== Clostridioides difficile CD630_07250, Bifunctional carbon monoxide dehydrogenase/acetyl-CoA synthase, subunit delta ==

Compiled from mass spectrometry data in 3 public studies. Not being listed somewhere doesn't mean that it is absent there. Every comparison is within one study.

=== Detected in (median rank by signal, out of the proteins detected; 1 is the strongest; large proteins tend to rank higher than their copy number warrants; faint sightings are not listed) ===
cultured cells: no. 580 of 1700 (2 studies, 540 to 610)
cultured cells (Clostridioides difficile with Agathobacter rectalis): no. 870 of 1700 (1 study)

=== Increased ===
spores of Clostridioides difficile 630 vs vegetative cells of Clostridioides difficile 630 grown in culture | spores vs vegetative cells | 49-fold (n=3)

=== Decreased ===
Clostridioides difficile 630 grown anaerobically in mGAM medium | co-culture with Agathobacter rectalis vs mono-culture | 2.1-fold (n=4)